Title: Gdpgp1 – GDP-D-glucose phosphorylase 1 in Rattus norvegicus [A0A8I5Y6P3]

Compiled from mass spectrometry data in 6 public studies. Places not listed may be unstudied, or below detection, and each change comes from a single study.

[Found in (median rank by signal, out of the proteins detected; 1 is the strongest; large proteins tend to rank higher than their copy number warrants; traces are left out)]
- brain	no. 2500 of 3900 (1 study)
- INS-1E cells	no. 4300 of 10000 (1 study)
- spinal cord	no. 3800 of 7100 (1 study)
- neurointermediate lobe of pituitary	no. 4100 of 7000 (1 study)

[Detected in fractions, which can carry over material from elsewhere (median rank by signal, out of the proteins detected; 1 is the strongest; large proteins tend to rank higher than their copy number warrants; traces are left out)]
- INS-1E cells, cytoplasm	no. 2000 of 6800 (1 study)

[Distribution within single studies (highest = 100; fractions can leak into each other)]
- fractions of INS-1E cells: cytoplasm 100, whole 34

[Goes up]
- frontal cortex of 30-week-old rats | spontaneously hypertensive vs Wistar Kyoto rats, both 30 weeks old | 1.6x (n=4)
- primary cells from DMBA-induced mammary tumours of female Wistar rats, expanded in culture | 3D spheroid culture vs 2D monolayer culture | quantified only in 3D spheroid (n=5)

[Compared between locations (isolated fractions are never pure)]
- Rattus norvegicus INS-1E cells | cytoplasm vs total lysate | 2.3x higher (n=3)
- Rattus norvegicus INS-1E cells | membrane fraction vs total lysate | quantified only in total (n=3)
- Rattus norvegicus INS-1E cells | nucleus vs total lysate | quantified only in total (n=3)